Caenorhabditis elegans fkb-6 – peptidylprolyl isomerase [O45418]

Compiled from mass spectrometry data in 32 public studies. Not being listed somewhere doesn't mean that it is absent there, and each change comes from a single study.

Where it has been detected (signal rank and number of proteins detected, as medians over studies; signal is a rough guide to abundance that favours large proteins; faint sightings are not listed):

* embryo	rank 180 of 1900 (1 study)
* whole animal	rank 280 of 4300 (5 studies, 230 to 430)
* young adult	rank 320 of 4900 (3 studies, 140 to 480)
* germline	rank 150 of 720 (1 study)
* whole body	rank 350 of 3300 (8 studies, middle half 230 to 450)
* larva	rank 370 of 3300 (1 study)
* gonad	rank 320 of 2500 (1 study)
* dauer larva	rank 360 of 3100 (1 study)
* whole organism	rank 430 of 4100 (6 studies, 280 to 560)
* L4 larva	rank 460 of 1700 (1 study)
* whole worm	rank 460 of 1400 (1 study)
* adult worm	rank 550 of 2100 (1 study)
* intestine	rank 610 of 2100 (1 study)

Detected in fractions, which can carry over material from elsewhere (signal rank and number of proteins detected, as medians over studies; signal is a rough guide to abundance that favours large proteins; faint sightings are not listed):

* whole-animal lysate, soluble fraction	rank 380 of 4000 (1 study)
* whole animal, insoluble fraction	rank 670 of 3900 (1 study)
* whole animal, polysomes	rank 800 of 2900 (1 study)

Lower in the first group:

* added Sip1 vs no added chaperone — insoluble fraction of lysate from non-synchronized hsp-17 deletion Caenorhabditis elegans heated at 37 °C — 7-fold (n=4)

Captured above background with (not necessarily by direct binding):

* anti-Lys48-linked polyubiquitin IP vs anti-FLAG control IP — immunoprecipitates from wild-type Caenorhabditis elegans at day 5 of adulthood — 2.7-fold (n=3)
* MSTR-1::TurboID pull-down vs wild-type N2 (no TurboID) — streptavidin pull-downs from L4-stage Caenorhabditis elegans worms grown on OP50 with biotin at 25 C — quantified only in MSTR-1 TurboID (n=3)

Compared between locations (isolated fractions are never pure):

* gonad vs intestine, tissue pooled from five worms — Caenorhabditis elegans — 2-fold higher (n=4)
* gonad vs intestine — Caenorhabditis elegans — 4.6-fold higher (n=3)